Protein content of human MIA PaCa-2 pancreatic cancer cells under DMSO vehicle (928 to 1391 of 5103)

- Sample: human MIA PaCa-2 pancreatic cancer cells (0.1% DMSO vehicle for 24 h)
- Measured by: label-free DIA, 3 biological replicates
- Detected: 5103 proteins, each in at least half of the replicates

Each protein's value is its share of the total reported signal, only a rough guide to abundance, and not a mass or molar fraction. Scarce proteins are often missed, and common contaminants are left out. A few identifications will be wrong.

gene	name	share (%)
UBE2S	Ubiquitin-conjugating enzyme E2 S	0.016
LBR	Delta(14)-sterol reductase LBR	0.016
TNPO1	Transportin-1	0.016
SGTA	Small glutamine-rich tetratricopeptide repeat-containing protein alpha	0.016
STAT1	Signal transducer and activator of transcription 1-alpha/beta	0.016
MAT2B	Methionine adenosyltransferase 2 subunit beta	0.016
OCIAD1	OCIA domain-containing protein 1	0.016
TCEA1	Transcription elongation factor A protein 1	0.016
API5	Apoptosis inhibitor 5	0.016
SLC35B2	Adenosine 3'-phospho 5'-phosphosulfate transporter 1	0.016
CNBP	CCHC-type zinc finger nucleic acid binding protein	0.016
RRP9	U3 small nucleolar RNA-interacting protein 2	0.016
ARF6	ADP-ribosylation factor 6	0.016
COPZ1	Coatomer subunit zeta-1	0.016
ERMP1	Endoplasmic reticulum metallopeptidase 1	0.016
KRT7	Keratin, type II cytoskeletal 7	0.016
USP5	Ubiquitin carboxyl-terminal hydrolase 5	0.016
EIF1	Eukaryotic translation initiation factor 1	0.016
RPL7L1	Ribosomal protein uL30-like	0.016
UBQLN1	Ubiquilin-1	0.016
CLNS1A	Methylosome subunit pICln	0.016
PMPCA	Mitochondrial-processing peptidase subunit alpha	0.016
AIMP1	Aminoacyl tRNA synthase complex-interacting multifunctional protein 1	0.016
ZMYM4	Zinc finger MYM-type protein 4	0.016
SPTBN1	Spectrin beta chain, non-erythrocytic 1	0.015
BTF3	Transcription factor BTF3	0.015
DNTTIP2	Deoxynucleotidyltransferase terminal-interacting protein 2	0.015
POLDIP2	Polymerase delta-interacting protein 2	0.015
HMGN1	Non-histone chromosomal protein HMG-14	0.015
ADIRF	Adipogenesis regulatory factor	0.015
SLC25A1	Tricarboxylate transport protein, mitochondrial	0.015
CAPNS1	Calpain small subunit 1	0.015
DNAJC7	DnaJ homolog subfamily C member 7	0.015
ACTR2	Actin-related protein 2	0.015
SRI	Sorcin	0.015
XRN2	5'-3' exoribonuclease 2	0.015
RRM2	Ribonucleoside-diphosphate reductase subunit M2	0.015
MSH6	DNA mismatch repair protein Msh6	0.015
EFCAB5	EF-hand calcium-binding domain-containing protein 5	0.015
ACOT8	Acyl-coenzyme A thioesterase 8	0.015
ARPC3	Actin-related protein 2/3 complex subunit 3	0.015
CLPX	ATP-dependent clpX-like chaperone, mitochondrial	0.015
SF3B6	Splicing factor 3B subunit 6	0.015
CLTA	Clathrin light chain A	0.015
ARCN1	Coatomer subunit delta	0.015
PFKL	ATP-dependent 6-phosphofructokinase, liver type	0.015
RAB27B	Ras-related protein Rab-27B	0.015
MFN2	Mitofusin-2	0.015
SLC1A5	Neutral amino acid transporter B(0)	0.015
RTCB	RNA-splicing ligase RtcB homolog	0.015
MSH2	DNA mismatch repair protein Msh2	0.015
TTC1	Tetratricopeptide repeat protein 1	0.015
NAA15	N-alpha-acetyltransferase 15, NatA auxiliary subunit	0.015
PDCD6	Programmed cell death protein 6	0.015
SAR1B	Small COPII coat GTPase SAR1B	0.015
LSM8	U6 snRNA-associated Sm-like protein LSm8	0.015
IMP3	U3 small nucleolar ribonucleoprotein protein IMP3	0.015
SF1	Splicing factor 1	0.015
MTA2	Metastasis-associated protein MTA2	0.015
HSD17B4	Peroxisomal multifunctional enzyme type 2	0.015
DYNLL1	Dynein light chain 1, cytoplasmic	0.015
ACP1	Low molecular weight phosphotyrosine protein phosphatase	0.015
CENPF	Centromere protein F	0.015
PCK2	Phosphoenolpyruvate carboxykinase [GTP], mitochondrial	0.015
DDT	D-dopachrome decarboxylase	0.015
FXR1	RNA-binding protein FXR1	0.015
TFAM	Transcription factor A, mitochondrial	0.015
TOMM6	Mitochondrial import receptor subunit TOM6 homolog	0.015
APRT	Adenine phosphoribosyltransferase	0.015
SUCLG2	Succinate--CoA ligase [GDP-forming] subunit beta, mitochondrial	0.015
DPM1	Dolichol-phosphate mannosyltransferase subunit 1	0.015
DLAT	Dihydrolipoyllysine-residue acetyltransferase component of pyruvate dehydrogenase complex, mitochondrial	0.015
IPO5	Importin-5	0.015
SART1	U4/U6.U5 tri-snRNP-associated protein 1	0.015
KIF5B	Kinesin-1 heavy chain	0.014
ARPC5	Actin-related protein 2/3 complex subunit 5	0.014
HDHD5	Haloacid dehalogenase-like hydrolase domain-containing 5	0.014
HIBADH	3-hydroxyisobutyrate dehydrogenase, mitochondrial	0.014
DNAJA2	DnaJ homolog subfamily A member 2	0.014
COPB2	Coatomer subunit beta'	0.014
ACOT9	Acyl-coenzyme A thioesterase 9, mitochondrial	0.014
PES1	Pescadillo homolog	0.014
NEDD8	Ubiquitin-like protein NEDD8	0.014
RBM34	RNA-binding protein 34	0.014
SEPTIN9	Septin-9	0.014
DNAJC19	Mitochondrial import inner membrane translocase subunit TIM14	0.014
KIF11	Kinesin-like protein KIF11	0.014
NOMO2	BOS complex subunit NOMO2	0.014
TSR1	Pre-rRNA-processing protein TSR1 homolog	0.014
PRNP	Major prion protein	0.014
ACADSB	Short/branched chain specific acyl-CoA dehydrogenase, mitochondrial	0.014
MTHFD1L	Monofunctional C1-tetrahydrofolate synthase, mitochondrial	0.014
WDR18	WD repeat-containing protein 18	0.014
NHERF1	Na(+)/H(+) exchange regulatory cofactor NHE-RF1	0.014
SNRPB2	U2 small nuclear ribonucleoprotein B''	0.014
SH3GL1	Endophilin-A2	0.014
USP7	Ubiquitin carboxyl-terminal hydrolase 7	0.014
ERO1A	ERO1-like protein alpha	0.014
TOMM34	Mitochondrial import receptor subunit TOM34	0.014
PGRMC2	Membrane-associated progesterone receptor component 2	0.014
NUP98	Nuclear pore complex protein Nup98-Nup96	0.014
ARPC5L	Actin-related protein 2/3 complex subunit 5-like protein	0.014
NIFK	MKI67 FHA domain-interacting nucleolar phosphoprotein	0.014
POLR2E	DNA-directed RNA polymerases I, II, and III subunit RPABC1	0.014
TAX1BP3	Tax1-binding protein 3	0.014
ADAM10	Disintegrin and metalloproteinase domain-containing protein 10	0.014
ACSL3	Fatty acid CoA ligase Acsl3	0.014
CAST	Calpastatin	0.014
PSMD12	26S proteasome non-ATPase regulatory subunit 12	0.014
NXF1	Nuclear RNA export factor 1	0.014
AHCYL1	S-adenosylhomocysteine hydrolase-like protein 1	0.014
ADH5	Alcohol dehydrogenase class-3	0.014
ADAR	Double-stranded RNA-specific adenosine deaminase	0.014
UQCRC2	Cytochrome b-c1 complex subunit 2, mitochondrial	0.014
CTSC	Dipeptidyl peptidase 1	0.014
CCZ1B/CCZ1	Vacuolar fusion protein CCZ1 homolog B	0.014
DDX23	Probable ATP-dependent RNA helicase DDX23	0.014
CSNK2A1	Casein kinase II subunit alpha	0.014
DDX6	Probable ATP-dependent RNA helicase DDX6	0.014
EIF3E	Eukaryotic translation initiation factor 3 subunit E	0.014
PFDN2	Prefoldin subunit 2	0.014
ALDH3A2	Aldehyde dehydrogenase family 3 member A2	0.014
CARM1	Histone-arginine methyltransferase CARM1	0.014
PSMD6	26S proteasome non-ATPase regulatory subunit 6	0.014
SEPTIN7	Septin-7	0.014
GFPT1	Glutamine--fructose-6-phosphate aminotransferase [isomerizing] 1	0.014
FKBP3	Peptidyl-prolyl cis-trans isomerase FKBP3	0.014
PRPF38B	Pre-mRNA-splicing factor 38B	0.014
THOC3	THO complex subunit 3	0.014
UTP14A	U3 small nucleolar RNA-associated protein 14 homolog A	0.014
ERCC2	General transcription and DNA repair factor IIH helicase subunit XPD	0.014
RFC4	Replication factor C subunit 4	0.014
TIMM44	Mitochondrial import inner membrane translocase subunit TIM44	0.014
PAIP1	Polyadenylate-binding protein-interacting protein 1	0.014
SON	Protein SON	0.014
PPID	Peptidyl-prolyl cis-trans isomerase D	0.014
PCBD1	Pterin-4-alpha-carbinolamine dehydratase	0.014
ERAL1	GTPase Era, mitochondrial	0.014
TOR1AIP2	Torsin-1A-interacting protein 2	0.014
EMD	Emerin	0.014
NUP205	Nuclear pore complex protein Nup205	0.014
EIF3L	Eukaryotic translation initiation factor 3 subunit L	0.014
ANLN	Anillin	0.014
RPA1	Replication protein A 70 kDa DNA-binding subunit	0.014
TAF15	TATA-binding protein-associated factor 2N	0.014
NUTF2	Nuclear transport factor 2	0.014
CPSF3	Cleavage and polyadenylation specificity factor subunit 3	0.013
H3-7	Histone H3-7	0.013
SMC2	Structural maintenance of chromosomes protein 2	0.013
LAMA2	Laminin subunit alpha-2	0.013
TBRG4	FAST kinase domain-containing protein 4	0.013
TTLL12	Tubulin--tyrosine ligase-like protein 12	0.013
CTSA	Lysosomal protective protein	0.013
HSD17B10	3-hydroxyacyl-CoA dehydrogenase type-2	0.013
ADI1	Acireductone dioxygenase	0.013
HCFC1	Host cell factor 1	0.013
P4HA1	Prolyl 4-hydroxylase subunit alpha-1	0.013
STAT3	Signal transducer and activator of transcription 3	0.013
PDCD6IP	Programmed cell death 6-interacting protein	0.013
SUPV3L1	ATP-dependent RNA helicase SUPV3L1, mitochondrial	0.013
EXOSC8	Exosome complex component RRP43	0.013
MRPL18	Large ribosomal subunit protein uL18m	0.013
RAB1A	Ras-related protein Rab-1A	0.013
ZFR	Zinc finger RNA-binding protein	0.013
LUC7L3	Luc7-like protein 3	0.013
DBI	Acyl-CoA-binding protein	0.013
EEF1E1	Eukaryotic translation elongation factor 1 epsilon-1	0.013
SLCO4A1	Solute carrier organic anion transporter family member 4A1	0.013
DARS2	Aspartate--tRNA ligase, mitochondrial	0.013
PSMC4	26S proteasome regulatory subunit 6B	0.013
PSMD5	26S proteasome non-ATPase regulatory subunit 5	0.013
BYSL	Bystin	0.013
SEC23A	Protein transport protein Sec23A	0.013
PLAA	Phospholipase A-2-activating protein	0.013
TUBA1C	Tubulin alpha-1C chain	0.013
TRMT112	Multifunctional methyltransferase subunit TRM112-like protein	0.013
UCK2	Uridine-cytidine kinase 2	0.013
ALDH4A1	Delta-1-pyrroline-5-carboxylate dehydrogenase, mitochondrial	0.013
DIAPH1	Protein diaphanous homolog 1	0.013
HDAC1	Histone deacetylase 1	0.013
ATP5IF1	ATPase inhibitor, mitochondrial	0.013
RNPS1	RNA-binding protein with serine-rich domain 1	0.013
KRR1	KRR1 small subunit processome component homolog	0.013
CRYZ	Quinone oxidoreductase	0.013
TRIR	Telomerase RNA component interacting RNase	0.013
COPB1	Coatomer subunit beta	0.013
SEC13	Protein SEC13 homolog	0.013
MRPL37	Large ribosomal subunit protein mL37	0.013
PNO1	RNA-binding protein PNO1	0.013
GBE1	1,4-alpha-glucan-branching enzyme	0.013
HTRA2	Serine protease HTRA2, mitochondrial	0.013
CYC1	Cytochrome c1, heme protein, mitochondrial	0.013
NDUFAF3	NADH dehydrogenase [ubiquinone] 1 alpha subcomplex assembly factor 3	0.013
DKC1	H/ACA ribonucleoprotein complex subunit DKC1	0.013
DCXR	L-xylulose reductase	0.013
TXLNA	Alpha-taxilin	0.013
PAFAH1B3	Platelet-activating factor acetylhydrolase IB subunit alpha1	0.013
SUCLG1	Succinate--CoA ligase [ADP/GDP-forming] subunit alpha, mitochondrial	0.013
ADISSP	Adipose-secreted signaling protein	0.013
AP2M1	AP-2 complex subunit mu	0.013
UGGT1	UDP-glucose:glycoprotein glucosyltransferase 1	0.013
MYDGF	Myeloid-derived growth factor	0.013
CARS2	Probable cysteine--tRNA ligase, mitochondrial	0.013
SMARCA5	SWI/SNF-related matrix-associated actin-dependent regulator of chromatin subfamily A member 5	0.013
PFN2	Profilin-2	0.013
TMCO1	Calcium load-activated calcium channel	0.013
GLOD4	Glyoxalase domain-containing protein 4	0.013
PNN	Pinin	0.013
VARS1	Valine--tRNA ligase	0.013
IPO4	Importin-4	0.013
NUMA1	Nuclear mitotic apparatus protein 1	0.013
GNA11	Guanine nucleotide-binding protein subunit alpha-11	0.013
EBP	3-beta-hydroxysteroid-Delta(8),Delta(7)-isomerase	0.013
AIMP2	Aminoacyl tRNA synthase complex-interacting multifunctional protein 2	0.013
CAVIN1	Caveolae-associated protein 1	0.013
MAPK1	Mitogen-activated protein kinase 1	0.013
BAG2	BAG family molecular chaperone regulator 2	0.013
ESD	S-formylglutathione hydrolase	0.012
NOC2L	Nucleolar complex protein 2 homolog	0.012
PPM1G	Protein phosphatase 1G	0.012
MRPS12	Small ribosomal subunit protein uS12m	0.012
BCAT2	Branched-chain-amino-acid aminotransferase, mitochondrial	0.012
GCLM	Glutamate--cysteine ligase regulatory subunit	0.012
LAS1L	Ribosomal biogenesis protein LAS1L	0.012
URB2	Unhealthy ribosome biogenesis protein 2 homolog	0.012
GNG10	Guanine nucleotide-binding protein G(I)/G(S)/G(O) subunit gamma-10	0.012
TMEM43	Transmembrane protein 43	0.012
NUP133	Nuclear pore complex protein Nup133	0.012
ADSS2	Adenylosuccinate synthetase isozyme 2	0.012
NDUFS3	NADH dehydrogenase [ubiquinone] iron-sulfur protein 3, mitochondrial	0.012
WDR36	WD repeat-containing protein 36	0.012
MRPL45	Large ribosomal subunit protein mL45	0.012
HAT1	Histone acetyltransferase type B catalytic subunit	0.012
RAVER1	Ribonucleoprotein PTB-binding 1	0.012
ATP6V1B2	V-type proton ATPase subunit B, brain isoform	0.012
CDC5L	Cell division cycle 5-like protein	0.012
GAA	Lysosomal alpha-glucosidase	0.012
CMPK1	UMP-CMP kinase	0.012
EPHA4	Ephrin type-A receptor 4	0.012
POLR1E	DNA-directed RNA polymerase I subunit RPA49	0.012
TMED9	Transmembrane emp24 domain-containing protein 9	0.012
HNRNPLL	Heterogeneous nuclear ribonucleoprotein L-like	0.012
UCHL5	Ubiquitin carboxyl-terminal hydrolase isozyme L5	0.012
FTSJ3	pre-rRNA 2'-O-ribose RNA methyltransferase FTSJ3	0.012
TRIP10	Cdc42-interacting protein 4	0.012
SEPTIN2	Septin-2	0.012
SSBP1	Single-stranded DNA-binding protein, mitochondrial	0.012
SUGT1	Protein SGT1 homolog	0.012
PAFAH1B1	Platelet-activating factor acetylhydrolase IB subunit beta	0.012
UBE2K	Ubiquitin-conjugating enzyme E2 K	0.012
CDK11B	Cyclin-dependent kinase 11B	0.012
MAVS	Mitochondrial antiviral-signaling protein	0.012
RAB6A	Ras-related protein Rab-6A	0.012
ATP6V1A	V-type proton ATPase catalytic subunit A	0.012
PFKP	ATP-dependent 6-phosphofructokinase, platelet type	0.012
CSTF3	Cleavage stimulation factor subunit 3	0.012
GCN1	Stalled ribosome sensor GCN1	0.012
DNAJA3	DnaJ homolog subfamily A member 3, mitochondrial	0.012
DFFA	DNA fragmentation factor subunit alpha	0.012
UBE2V2	Ubiquitin-conjugating enzyme E2 variant 2	0.012
CRTAP	Cartilage-associated protein	0.012
RNPEP	Aminopeptidase B	0.012
LTA4H	Leukotriene A-4 hydrolase	0.012
DECR1	2,4-dienoyl-CoA reductase [(3E)-enoyl-CoA-producing], mitochondrial	0.012
AATF	Protein AATF	0.012
PSMC5	26S proteasome regulatory subunit 8	0.012
ATAD3B	ATPase family AAA domain-containing protein 3B	0.012
TJP1	Tight junction protein 1	0.012
MLEC	Malectin	0.012
CTPS1	CTP synthase 1	0.012
PWP2	Periodic tryptophan protein 2 homolog	0.012
RAB5B	Ras-related protein Rab-5B	0.012
NHP2	H/ACA ribonucleoprotein complex subunit 2	0.012
NUP85	Nuclear pore complex protein Nup85	0.012
PBDC1	Protein PBDC1	0.012
PDCD10	Programmed cell death protein 10	0.012
TXNRD2	Thioredoxin reductase 2, mitochondrial	0.012
UBA2	SUMO-activating enzyme subunit 2	0.012
UQCRH	Cytochrome b-c1 complex subunit 6, mitochondrial	0.012
MCTS1	Malignant T-cell-amplified sequence 1	0.012
EDC4	Enhancer of mRNA-decapping protein 4	0.012
PRPF3	U4/U6 small nuclear ribonucleoprotein Prp3	0.012
ATP5MK	ATP synthase F(0) complex subunit k, mitochondrial	0.012
METAP2	Methionine aminopeptidase 2	0.012
SCO1	Protein SCO1 homolog, mitochondrial	0.012
NANS	N-acetylneuraminate-9-phosphate synthase	0.012
BOLA2	BolA-like protein 2	0.012
SBDS	Ribosome maturation protein SBDS	0.012
GNAI3	Guanine nucleotide-binding protein G(i) subunit alpha-3	0.012
ANK1	Ankyrin-1	0.012
HSPA14	Heat shock 70 kDa protein 14	0.012
MAIP1	m-AAA protease-interacting protein 1, mitochondrial	0.012
RAB3GAP1	Rab3 GTPase-activating protein catalytic subunit	0.012
PRPF40A	Pre-mRNA-processing factor 40 homolog A	0.012
TXLNG	Gamma-taxilin	0.012
AP3B1	AP-3 complex subunit beta-1	0.012
DDX24	ATP-dependent RNA helicase DDX24	0.012
EXOSC6	Exosome complex component MTR3	0.012
PCYT1A	Choline-phosphate cytidylyltransferase A	0.012
JMJD6	Bifunctional arginine demethylase and lysyl-hydroxylase JMJD6	0.012
FUBP3	Far upstream element-binding protein 3	0.012
PELO	Protein pelota homolog	0.012
COMT	Catechol O-methyltransferase	0.012
NIBAN2	Protein Niban 2	0.012
AK1	Adenylate kinase isoenzyme 1	0.012
COPA	Coatomer subunit alpha	0.012
CEBPZ	CCAAT/enhancer-binding protein zeta	0.012
TMEM109	Voltage-gated monoatomic cation channel TMEM109	0.012
AGPS	Alkyldihydroxyacetonephosphate synthase, peroxisomal	0.012
IK	Protein Red	0.012
CYB5R3	NADH-cytochrome b5 reductase 3	0.012
SF3B4	Splicing factor 3B subunit 4	0.012
MTPN	Myotrophin	0.012
GPS1	COP9 signalosome complex subunit 1	0.012
YES1	Tyrosine-protein kinase Yes	0.011
DAP3	Small ribosomal subunit protein mS29	0.011
TPM4	Tropomyosin alpha-4 chain	0.011
HMGB2	High mobility group protein B2	0.011
UBTF	Nucleolar transcription factor 1	0.011
MAK16	Protein MAK16 homolog	0.011
ATAD1	Outer mitochondrial transmembrane helix translocase	0.011
ZC3H14	Zinc finger CCCH domain-containing protein 14	0.011
PHLDA1	Pleckstrin homology-like domain family A member 1	0.011
HADH	Hydroxyacyl-coenzyme A dehydrogenase, mitochondrial	0.011
FEN1	Flap endonuclease 1	0.011
ANP32E	Acidic leucine-rich nuclear phosphoprotein 32 family member E	0.011
PARN	Poly(A)-specific ribonuclease PARN	0.011
LSM12	Protein LSM12	0.011
SF3A2	Splicing factor 3A subunit 2	0.011
BAG6	Large proline-rich protein BAG6	0.011
DHRS4	Dehydrogenase/reductase SDR family member 4	0.011
RAB8A	Ras-related protein Rab-8A	0.011
RABGEF1	Rab5 GDP/GTP exchange factor	0.011
DDX49	Probable ATP-dependent RNA helicase DDX49	0.011
AK4	Adenylate kinase 4, mitochondrial	0.011
EXOSC4	Exosome complex component RRP41	0.011
HS1BP3	HCLS1-binding protein 3	0.011
UBE2E3	Ubiquitin-conjugating enzyme E2 E3	0.011
EFHD2	EF-hand domain-containing protein D2	0.011
ARPC2	Actin-related protein 2/3 complex subunit 2	0.011
SNRPE	Small nuclear ribonucleoprotein E	0.011
GCSH	Glycine cleavage system H protein, mitochondrial	0.011
ELAC2	Zinc phosphodiesterase ELAC protein 2	0.011
ABHD11	sn-1-specific diacylglycerol lipase ABHD11	0.011
YTHDF2	YTH domain-containing family protein 2	0.011
OSTC	Oligosaccharyltransferase complex subunit OSTC	0.011
TIMM8A	Mitochondrial import inner membrane translocase subunit Tim8 A	0.011
PSPH	Phosphoserine phosphatase	0.011
RECQL	ATP-dependent DNA helicase Q1	0.011
WDR5	WD repeat-containing protein 5	0.011
PGLS	6-phosphogluconolactonase	0.011
CERS2	Ceramide synthase 2	0.011
PSMG1	Proteasome assembly chaperone 1	0.011
DTYMK	Thymidylate kinase	0.011
ACTR1A	Alpha-centractin	0.011
UBE2I	SUMO-conjugating enzyme UBC9	0.011
GNG5	Guanine nucleotide-binding protein G(I)/G(S)/G(O) subunit gamma-5	0.011
TXNDC12	Thioredoxin domain-containing protein 12	0.011
CAPN1	Calpain-1 catalytic subunit	0.011
LSG1	Large subunit GTPase 1 homolog	0.011
U2SURP	U2 snRNP-associated SURP motif-containing protein	0.011
SRRM1	Serine/arginine repetitive matrix protein 1	0.011
G6PD	Glucose-6-phosphate 1-dehydrogenase	0.011
NCBP2	Nuclear cap-binding protein subunit 2	0.011
SUPT6H	Transcription elongation factor SPT6	0.011
ASNS	Asparagine synthetase [glutamine-hydrolyzing]	0.011
PSPC1	Paraspeckle component 1	0.011
AP2A1	AP-2 complex subunit alpha-1	0.011
FKBP2	Peptidyl-prolyl cis-trans isomerase FKBP2	0.011
CAPZA2	F-actin-capping protein subunit alpha-2	0.011
HACD3	Very-long-chain (3R)-3-hydroxyacyl-CoA dehydratase 3	0.011
S100A13	Protein S100-A13	0.011
ANXA11	Annexin A11	0.011
OGT	UDP-N-acetylglucosamine--peptide N-acetylglucosaminyltransferase 110 kDa subunit	0.011
FAM98B	Protein FAM98B	0.011
CD320	CD320 antigen	0.011
RABAC1	Prenylated Rab acceptor protein 1	0.011
NUP50	Nuclear pore complex protein Nup50	0.011
ARL8B	ADP-ribosylation factor-like protein 8B	0.011
GSN	Gelsolin	0.011
SEC22B	Vesicle-trafficking protein SEC22b	0.011
AP2S1	AP-2 complex subunit sigma	0.011
PPAN	Suppressor of SWI4 1 homolog	0.011
SMU1	WD40 repeat-containing protein SMU1	0.011
NUP153	Nuclear pore complex protein Nup153	0.011
TMX3	Protein disulfide-isomerase TMX3	0.011
ERLIN1	Erlin-1	0.011
ATP5PF	ATP synthase peripheral stalk subunit F6, mitochondrial	0.011
MRPL9	Large ribosomal subunit protein bL9m	0.011
INPP5F	Phosphatidylinositide phosphatase SAC2	0.011
DDX56	Probable ATP-dependent RNA helicase DDX56	0.011
ARF4	ADP-ribosylation factor 4	0.011
CPNE3	Copine-3	0.011
IMPDH1	Inosine-5'-monophosphate dehydrogenase 1	0.011
TBL3	Transducin beta-like protein 3	0.011
EHD1	EH domain-containing protein 1	0.011
TOR1AIP1	Torsin-1A-interacting protein 1	0.011
BCL2L13	Bcl-2-like protein 13	0.011
UBE2Z	Ubiquitin-conjugating enzyme E2 Z	0.011
CHERP	Calcium homeostasis endoplasmic reticulum protein	0.011
ERLIN2	Erlin-2	0.011
FARS2	Phenylalanine--tRNA ligase, mitochondrial	0.011
MRPS27	Small ribosomal subunit protein mS27	0.011
MTA1	Metastasis-associated protein MTA1	0.011
SEC24C	Protein transport protein Sec24C	0.011
PITRM1	Presequence protease, mitochondrial	0.011
LYPLA1	Acyl-protein thioesterase 1	0.011
RAB10	Ras-related protein Rab-10	0.011
CDV3	Protein CDV3 homolog	0.011
SH3BGRL3	SH3 domain-binding glutamic acid-rich-like protein 3	0.011
IGF2BP2	Insulin-like growth factor 2 mRNA-binding protein 2	0.011
AGK	Acylglycerol kinase, mitochondrial	0.011
SPAG9	C-Jun-amino-terminal kinase-interacting protein 4	0.011
MAP2K2	Dual specificity mitogen-activated protein kinase kinase 2	0.011
SCFD1	Sec1 family domain-containing protein 1	0.011
SRP54	Signal recognition particle subunit SRP54	0.011
SAE1	SUMO-activating enzyme subunit 1	0.011
NRAS	GTPase NRas	0.011
CKAP4	Cytoskeleton-associated protein 4	0.011
CRKL	Crk-like protein	0.01
PPP4R3A	Serine/threonine-protein phosphatase 4 regulatory subunit 3A	0.01
XPO7	Exportin-7	0.01
SMC3	Structural maintenance of chromosomes protein 3	0.01
ANXA7	Annexin A7	0.01
LSM2	U6 snRNA-associated Sm-like protein LSm2	0.01
DDX19A	ATP-dependent RNA helicase DDX19A	0.01
SERPINB8	Serpin B8	0.01
CLTB	Clathrin light chain B	0.01
OXA1L	Mitochondrial inner membrane protein OXA1L	0.01
RBM27	RNA-binding protein 27	0.01
NAA50	N-alpha-acetyltransferase 50	0.01
ABT1	Activator of basal transcription 1	0.01
MTDH	Protein LYRIC	0.01
SAR1A	Small COPII coat GTPase SAR1A	0.01
TP53	Cellular tumor antigen p53	0.01
EML4	Echinoderm microtubule-associated protein-like 4	0.01
UTP15	U3 small nucleolar RNA-associated protein 15 homolog	0.01
RER1	Protein RER1	0.01
AK6	Adenylate kinase isoenzyme 6	0.01
SPR	Sepiapterin reductase	0.01
POGZ	Pogo transposable element with ZNF domain	0.01
SLTM	SAFB-like transcription modulator	0.01
NUP214	Nuclear pore complex protein Nup214	0.01
TST	Thiosulfate sulfurtransferase	0.01
GSS	Glutathione synthetase	0.01
COPS4	COP9 signalosome complex subunit 4	0.01
GPKOW	G-patch domain and KOW motifs-containing protein	0.01
CC2D1A	Coiled-coil and C2 domain-containing protein 1A	0.01
SCCPDH	Saccharopine dehydrogenase-like oxidoreductase	0.01
ARMC10	Armadillo repeat-containing protein 10	0.01
KIF4A	Chromosome-associated kinesin KIF4A	0.01
TRMT10C	tRNA methyltransferase 10 homolog C	0.01
SRP68	Signal recognition particle subunit SRP68	0.01
GPHN	Gephyrin	0.01
MTA3	Metastasis-associated protein MTA3	0.01
SYNGR2	Synaptogyrin-2	0.01
HIGD1A	HIG1 domain family member 1A, mitochondrial	0.01
GNAS	Guanine nucleotide-binding protein G(s) subunit alpha isoforms short	0.01
TRIP13	Pachytene checkpoint protein 2 homolog	0.01
LAMP1	Lysosome-associated membrane glycoprotein 1	0.01
MAD2L1	Mitotic spindle assembly checkpoint protein MAD2A	0.01
ENSA	Alpha-endosulfine	0.01
BCKDHB	2-oxoisovalerate dehydrogenase subunit beta, mitochondrial	0.01
SURF4	Surfeit locus protein 4	0.01